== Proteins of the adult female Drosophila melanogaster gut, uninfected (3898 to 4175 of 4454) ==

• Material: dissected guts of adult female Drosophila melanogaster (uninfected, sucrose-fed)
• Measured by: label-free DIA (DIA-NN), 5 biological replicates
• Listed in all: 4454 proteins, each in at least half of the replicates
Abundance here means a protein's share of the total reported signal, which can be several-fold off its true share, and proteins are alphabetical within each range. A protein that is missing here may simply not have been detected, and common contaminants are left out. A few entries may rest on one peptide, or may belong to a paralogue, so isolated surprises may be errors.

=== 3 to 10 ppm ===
• Acp, GH10507p [Q9VKS9]
• Acp36DE, Accessory gland protein Acp36DE [Q9V3R1]
• Ag5r, Antigen 5-related, isoform A [Q9VY18]
• Aladin, Aladin [Q9W351]
• alc, Alicorn, isoform A [A1Z7Q8]
• Alg12, Dol-P-Man:Man(7)GlcNAc(2)-PP-Dol alpha-1,6-mannosyltransferase [Q9VH78]
• anon-21Cb, IP13529p [Q9VPM7]
• anon-EST:Posey268, RE33981p [Q9W5T4]
• anon-WO0118547.80, FI21342p1 [Q9VJZ1]
• Archease, Protein archease-like [Q9VD92]
• Argp, Acid phosphatase [Q8ING6]
• Atet, ABC transporter expressed in trachea, isoform A [Q9VQY4]
• ath, ATP-dependent RNA helicase DHX33 [Q9VL25]
• BcDNA:AT09463, Uncharacterized protein, isoform A [Q9VDT4]
• BcDNA:RH04491, RH04491p [Q8MMD0]
• betaggt-I, Geranylgeranyl transferase type-1 subunit beta [Q24173]
• BG:BACR44L22.3, Metalloendopeptidase [Q9V421]
• cact, NF-kappa-B inhibitor cactus [Q03017]
• CAH9, Carbonic anhydrase [Q9VB76]
• CAHbeta, Carbonic anhydrase [Q9VHJ5]
• cer, Crammer [A1ZBK7]
• Cf2, Chorion transcription factor Cf2 [P20385]
• CG13191, LYR motif-containing protein 2 [Q6IGM9]
• CG13770, FI18525p1 [Q8IPJ5]
• CG14043, KIF-binding protein [Q9VMX1]
• CG14100, rRNA methyltransferase 3, mitochondrial [Q9VW14]
• CG15407, FI02831p [Q8IPZ9]
• CG17726, Protein arginine methyltransferase NDUFAF7 homolog, mitochondrial [Q9VGR2]
• CG1846, Phosphatidylinositol-3,4-bisphosphate 4-phosphatase [Q9VY47]
• CG31177, Aminopeptidase [Q9VD85]
• CG42325, Uncharacterized protein, isoform A [M9PBA3]
• CG4622, Zinc finger CCHC domain-containing protein 8 homolog [Q2PE14]
• CG6448, Uncharacterized protein, isoform K [M9PDE6]
• CG6482, Peptide deformylase [Q9VGY2]
• CG6550, Threonylcarbamoyladenosine tRNA methylthiotransferase [Q7K4W1]
• CG7766, Probable phosphorylase b kinase regulatory subunit alpha [Q9W391]
• CG8414, Polynucleotide 5'-hydroxyl-kinase NOL9 [A1ZA92]
• CG8473, Chitin-binding type-2 domain-containing protein [M9PEP7]
• CG8475, Probable phosphorylase b kinase regulatory subunit beta [Q9VLS1]
• CG8654-RA, GH28654p [Q7K3M6]
• cg9346, U2 snRNP-associated SURP motif-containing protein [Q9W2N6]
• CG9645, Peptidase S1 domain-containing protein [Q8ING0]
• Chi, Chip, isoform B [Q7KVG9]
• ClC-a, Chloride channel protein 2 [Q9VGH7]
• clt, Cricklet [Q9W2F4]
• Cmtr1, Cap-specific mRNA (nucleoside-2'-O-)-methyltransferase 1 [Q9W4N2]
• Cog6, Conserved oligomeric Golgi complex subunit 6 [Q9V564]
• cold, UPAR/Ly6 domain-containing protein cold [Q9VPR7]
• Cpsf73, Cleavage and polyadenylation specificity factor 73 [Q9VE51]
• CR33258, Uncharacterized protein, isoform B [Q2PDZ1]
• Csk, Tyrosine-protein kinase [Q8INJ8]
• csul, Protein arginine N-methyltransferase 5 [Q9U6Y9]
• CT11439, Leucine-rich repeat-containing protein 59 [Q9VT05]
• CT12789, RE59221p [Q9VVV1]
• CT15971, Uncharacterized protein, isoform D [M9PHT8]
• Ctr1A, Copper transport protein [M9NE97]
• Cul5, Cullin 5 [Q9VAQ0]
• Cyp4d14, Probable cytochrome P450 4d14 [O46051]
• Cyp4g15, Cytochrome P450 4g15 [Q9VYY4]
• Cyp6a22, Cytochrome P450 6a22 [Q9V769]
• Cyp6v1, Probable cytochrome P450 6v1 [Q9VRB3]
• Cyp9b1, Cytochrome P450 9b1 [Q9V4I0]
• D19B, D19B [Q9VRV4]
• d3635, 2',5'-phosphodiesterase 12 [Q8IP91]
• Datp, Bis(5'-nucleosyl)-tetraphosphatase [asymmetrical] [Q4V6M1]
• defl, Integrator complex subunit 7 [Q9VT41]
• Df31, Anon1A4 [O16043]
• dHYPK, GEO07882p1 [Q9VFN9]
• dind, Diamond [E2QCZ3]
• Dmel\CG10051, FXNA-like protease [A1ZBK1]
• Dmel\CG10098, LD30995p [Q9VI64]
• Dmel\CG10195, RE56218p [Q9VIV9]
• Dmel\CG11123, RH42110p [Q7JX95]
• Dmel\CG11279, GEO07182p1 [Q9VU46]
• Dmel\CG11892, GH09761p [Q7K025]
• Dmel\CG12024, GH08896p [Q8SZU6]
• Dmel\CG13016, FI21814p1 [A1Z9L5]
• Dmel\CG1344, Uncharacterized protein, isoform A [A1Z6G6]
• Dmel\CG13671, GH24192p [Q9VSG9]
• Dmel\CG14095, Uncharacterized protein [Q9VVZ4]
• Dmel\CG14434, Uncharacterized protein, isoform C [X2JAQ5]
• Dmel\CG14442, Uncharacterized protein, isoform A [Q9W3X2]
• Dmel\CG14480, AT07420p [Q7JWU9]
• Dmel\CG1575, LD45266p [Q9W3K4]
• Dmel\CG16721, LD23868p [Q9W461]
• Dmel\CG17249, LD14179p [Q9W0B6]
• Dmel\CG17327, Aminoacyl-tRNA hydrolase [Q9VG06]
• Dmel\CG18596, LP02352p [Q9VD22]
• Dmel\CG1943, Microtubule-associated protein Jupiter [Q9VI56]
• Dmel\CG1946, Acyltransferase [A1Z739]
• Dmel\CG2701, EG:95B7.9 protein [O76912]
• Dmel\CG30373, GEO08456p1 [A1Z7B8]
• Dmel\CG3071, U3 small nucleolar RNA-associated protein 15 homolog [Q9W4Z9]
• Dmel\CG3223, GH08043p [Q9VHX2]
• Dmel\CG32640, J domain-containing protein [Q8I079]
• Dmel\CG3335, RRM domain-containing protein [Q9VT19]
• Dmel\CG3356, HECT-type E3 ubiquitin transferase [Q9W196]
• Dmel\CG3862, RCC1-like domain-containing protein [Q9VPU0]
• Dmel\CG43085, HDC10707 [Q6IL18]
• Dmel\CG4611, RE45108p [Q9VRJ7]
• Dmel\CG4884, MIP05919p [Q9VAX9]
• Dmel\CG5290, FI02004p [Q9VVM8]
• Dmel\CG5516, RE18415p [Q9VF05]
• Dmel\CG5783, GH05617p [Q9VJ98]
• Dmel\CG6310, AT03632p [Q8T4C9]
• Dmel\CG6607, Protein phosphatase 1 regulatory subunit 21 [Q9VC66]
• Dmel\CG7246, RE67794p [Q9W397]
• Dmel\CG7255, Uncharacterized protein, isoform F [Q2PDY3]
• Dmel\CG7656, FI11905p [Q9VUR4]
• Dmel\CG8032, LD37279p [Q9VHN8]
• Dmel\CG8372, LP11186p [Q8IPG2]
• Dmel\CG9300, Nucleolar protein 11 [Q9VW10]
• Dmel\CG9497, Uncharacterized protein, isoform A [Q9VMF1]
• Dmel\CG9664, Uncharacterized protein, isoform A [Q0E8U2]
• Doa, Serine/threonine-protein kinase Doa [P49762]
• dRNF34, Uncharacterized protein, isoform A [A1Z971]
• Drs, Drosomycin [P41964]
• dUTPase, Deoxyuridine 5'-triphosphate nucleotidohydrolase [Q9V3I1]
• Dyb, Dystrobrevin, isoform F [A8DYB7]
• Edc3, Enhancer of mRNA-decapping protein 3 [Q9VVI2]
• EG:103E12.3, Glycosyltransferase family 92 protein [M9PGK1]
• EMC8-9, ER membrane protein complex subunit 8/9 homolog [Q9W1Y1]
• EndoG, Endonuclease [Q7JXB9]
• Epac, Exchange protein directly activated by cAMP, isoform E [A1Z6P8]
• Fcp1, RNA polymerase II subunit A C-terminal domain phosphatase [Q9W147]
• FER, Tyrosine-protein kinase Fer [P18106]
• fh, Frataxin homolog, mitochondrial [Q9W385]
• fidipidine, Coiled-coil domain-containing protein 93 [A1ZAC7]
• fl(2)d, Pre-mRNA-splicing regulator female-lethal(2)D [Q9Y091]
• fry, Protein furry [Q9VT28]
• Fum3, Fumarate hydratase [Q9VTI5]
• GH20028p, NFX1-type zinc finger-containing protein 1 [Q9VCB7]
• GlcAT-I, Galactosylgalactosylxylosylprotein 3-beta-glucuronosyltransferase I [O97422]
• GNBP3, Gram-negative bacteria-binding protein 3 [Q9NHA8]
• GstE11, Glutathione S transferase E11, isoform A [Q7JVZ8]
• GstT2, Glutathione S transferase T2 [A1Z7X7]
• Hap40, GH09650p [Q9VXR6]
• hob, Protein hobbit [Q9VZS7]
• hpo, Serine/threonine-protein kinase hippo [Q8T0S6]
• hrm, Hermes, isoform A [Q7JWI7]
• Hsp27, Heat shock protein 27 [P02518]
• htt, Huntingtin, isoform A [Q9V3N4]
• Idgf1, Chitinase-like protein Idgf1 [Q8MM24]
• ine, Sodium- and chloride-dependent GABA transporter ine [Q9VR07]
• janA, Sex-regulated protein janus-A [P20348]
• jp, GH28348p [Q7JV09]
• klar, Klarsicht protein [Q9Y0E4]
• kz, Probable ATP-dependent RNA helicase kurz [O46072]
• l(2)34Fc, Defense protein l(2)34Fc [Q9V3Y3]
• l(3)72Dp, Folate gamma-glutamyl hydrolase [Q8IQM9]
• Lamtor1, Ragulator complex protein LAMTOR1 [Q9VW73]
• Liprin-alpha, Liprin-alpha, isoform E [M9PCD4]
• LpR1, Lipophorin receptor 1, isoform K [A8JRD0]
• M7BP, Myosin-7a binding protein, isoform M [A0A0B4K7U0]
• Mad1, FI09619p [Q7KND8]
• Mal-B1, Alpha-glucosidase [Q9VKE6]
• MBD-R2, Protein MBD-R2 [Q9VGA4]
• Mcm5, DNA replication licensing factor Mcm5 [Q9VGW6]
• Mcm7, DNA replication licensing factor Mcm7 [Q9XYU0]
• Mcr, LD23292p [Q9VLT3]
• mdcds_8484, Serine/threonine-protein kinase 11-interacting protein [M9PCP3]
• Mesh1, Guanosine-3',5'-bis(diphosphate) 3'-pyrophosphohydrolase MESH1 [Q9VAM9]
• Miga, Mitoguardin [Q9W3F7]
• mino, BcDNA.GH07066 [Q9Y137]
• Mnt, Mnt, isoform I [M9NGP0]
• Mob3, MOB kinase activator-like 3 [Q9VL13]
• Mocs2B, Molybdopterin synthase catalytic subunit [Q9VBX2]
• Mocs3, Adenylyltransferase and sulfurtransferase MOCS3 [Q9VLJ8]
• Motor, Protein movement modulator [Q9W5A5]
• mRF1, LD18447p [Q9VK20]
• mRpL13, Large ribosomal subunit protein uL13m [Q9VJ38]
• mRpS6, Small ribosomal subunit protein bS6m [Q9VZD5]
• MsrA, Peptide methionine sulfoxide reductase [P08761]
• mTerf5, Transcription termination factor 5, mitochondrial [Q9VEB4]
• mthl15, Methuselah-like 15, isoform C [E2QCS3]
• mthl3, Probable G-protein coupled receptor Mth-like 3 [Q9V818]
• Mvk, Mevalonate kinase [Q7K2V9]
• Mvl, Protein Malvolio [P49283]
• Nca, Neurocalcin homolog [P42325]
• Ndc1, Nucleoporin Ndc1 [Q9VCG4]
• Nep6, FI12805p [Q9VYJ1]
• nero, Deoxyhypusine hydroxylase [Q9V9U4]
• NetA, Netrin-A [Q24567]
• NKCC, GH09711p [Q9VNC7]
• Npc2f, LP08842p [Q9VCC8]
• Nprl2, GATOR complex protein NPRL2 [Q9VXA0]
• Nrx-IV, Neurexin-4 [Q94887]
• Nup133, Nuclear pore complex protein Nup133 [Q9VCW3]
• nwk, Protein nervous wreck [X2JAU8]
• ORMDL, ORM1-like protein [Q9VP04]
• osy, Oskyddad, isoform A [Q86P18]
• p38a, Mitogen-activated protein kinase p38a [O62618]
• Papst2, Adenosine 3'-phospho 5'-phosphosulfate transporter 2 [Q9VVD9]
• Pcf11, Pre-mRNA cleavage complex 2 protein Pcf11 [A1Z9W4]
• PCID2, PCI domain-containing protein 2 homolog [Q9VTL1]
• Pcif1, FI17508p1 [Q9VPB7]
• PCNA, Proliferating cell nuclear antigen [P17917]
• pea/Dhx15, ATP-dependent RNA helicase DHX8 [A1Z9L3]
• peb, Pebbled, isoform A [Q9W4J1]
• Pef, GH27120p [Q7K2L7]
• PGRP-LE, Peptidoglycan-recognition protein LE [Q9VXN9]
• PI31, Proteasome inhibitor PI31 subunit [Q9V637]
• PIG-L, N-acetylglucosaminylphosphatidylinositol deacetylase [A0A0B4K6Q5]
• PIG-N, GPI ethanolamine phosphate transferase 1 [A1Z838]
• Pitslre, Serine/threonine-protein kinase PITSLRE [Q9VPC0]
• PNUTS, Phosphatase 1 nuclear targeting subunit, isoform D [Q7KU01]
• Polr2D, DNA-directed RNA polymerase II subunit Rpb4 [Q9VEA5]
• Polr2H, DNA-directed RNA polymerases I, II, and III subunit RPABC3 [Q9VNZ3]
• polybromo, Polybromo [Q9VC36]
• Pripl4, Uncharacterized protein, isoform C [Q9VYM7]
• prod, Regulatory protein zeste [Q7JNE1]
• Prp16, RNA helicase [Q9VY54]
• Prp19, Pre-mRNA-processing factor 19 [Q7KLW9]
• PTPMT1, Phosphatidylglycerophosphatase and protein-tyrosine phosphatase 1 [Q86BN8]
• puf, Ubiquitin carboxyl-terminal hydrolase puf [Q9VC56]
• qkr58E-1, GH05812p [Q9W255]
• R5_2R:11947059..11948303, LD33689p [Q7K4L9]
• Rab3-GAP, Rab3 GTPase-activating protein non-catalytic subunit [Q9VKB9]
• RabGGTb, Geranylgeranyl transferase type-2 subunit beta [Q9XZ68]
• Rbpn-5, LD23155p [Q9W2M0]
• Rcd2, RE54525p [Q8SXY5]
• Rel, Nuclear factor NF-kappa-B p110 subunit [Q94527]
• REPTOR, Protein CREBRF homolog [Q9VC61]
• Rgk3, Rad, Gem/Kir family member 3, isoform E [A0A076NAB7]
• Rhau, RNA helicase [Q8SWT2]
• Rint1, RINT1-like protein [Q9VS46]
• rnh1, Ribonuclease H1 [Q7JY33]
• Rrp40, Exosome complex component RRP40 [Q8IPX7]
• Sas10, Something about silencing protein 10 [Q9I7W5]
• Sec20, IP18173p [Q9VNI9]
• SelR, Methionine-R-sulfoxide reductase B1 [Q8INK9]
• Sema5c, Semaphorin 5c [Q9VTT0]
• Septin1, Septin-1 [P42207]
• Sgip1, AT02057p [Q6AWD5]
• Shawn, Solute carrier family 25 protein Shawn [Q9VWG0]
• Ski6, FI07225p [Q9VK19]
• Slu7, Pre-mRNA-splicing factor Slu7 [Q9VAQ7]
• Smyd5, Histone-lysine N-trimethyltransferase SMYD5 [Q9VDD0]
• Snap25, Synaptosomal-associated protein 25 [P36975]
• SPARC, BM-40 [O97365]
• spdi, FI18193p1 [Q0KHX7]
• Spn27A, Serine protease inhibitor 27A [Q9V3N1]
• Srr, L-serine deaminase [Q9VHF0]
• Start1, Steroidogenic acute regulatory protein-like [Q9W145]
• strat, Guanine nucleotide exchange factor MSS4 homolog [Q9VLP3]
• Sur-8, Leucine-rich repeat protein soc-2 homolog [Q9VEK6]
• SWIP, WASH complex subunit 4 [Q9VXH9]
• Syx8, Syntaxin 8 [Q9VV76]
• tacc, Transforming acidic coiled-coil protein, isoform K [A0A0B4JD97]
• Taf1, Transcription initiation factor TFIID subunit 1 [P51123]
• Taf3, TBP-associated factor 3 [Q9V4D4]
• Taf5, Transcription initiation factor TFIID subunit 5 [P49846]
• Tap42, LD07294p [Q9VJZ5]
• Tdrd3, Tudor domain-containing protein 3 [Q9VUH8]
• TfIIEbeta, Transcription initiation factor IIE subunit beta [O96881]
• thoc5, THO complex subunit 5 [Q9W1F4]
• thoc6, THO complex subunit 6 [Q9VTV1]
• tn, Thin, isoform C [B7YZK8]
• Top3alpha, DNA topoisomerase 3-alpha [Q9NG98]
• TotM, Protein Turandot M [Q9VMR8]
• Ttc1, Tetratricopeptide repeat protein 1 [Q9VEV3]
• twin, Poly(A)-specific ribonuclease [Q8IMX1]
• UBL3, LD03728p [Q9VXN1]
• Ugt303A1, UDP-glucuronosyltransferase [Q9VGS7]
• Ugt35B1, UDP-glucuronosyltransferase [Q9VGT0]
• unmet, Carnosine N-methyltransferase unmet [Q9I7X6]
• Unr, RNA-binding protein Unr [B7Z0E2]
• Usp1, BcDNA.LD22910 [Q8I077]
• Vps15, Non-specific serine/threonine protein kinase [Q9VHH2]
• Vps37B, LD45836p [Q9VN88]
• Vta1, Vacuolar protein sorting-associated protein VTA1 homolog [Q9W0B3]
• wat, Fatty acyl-CoA reductase wat [Q8MS59]
• wkd, TBC1 domain family member whacked [Q9VGL8]
• Wrb, AT11343p [Q8T481]
• yellow-g, FI16876p1 [Q9W029]
• yrt, Moesin/ezrin/radixin homolog 1 [Q9VFU8]
• Zdhhc8, Palmitoyltransferase ZDHHC8 [Q9W345]
• Zip102B, Zinc/iron regulated transporter-related protein 102B, isoform E [Q9V4C6]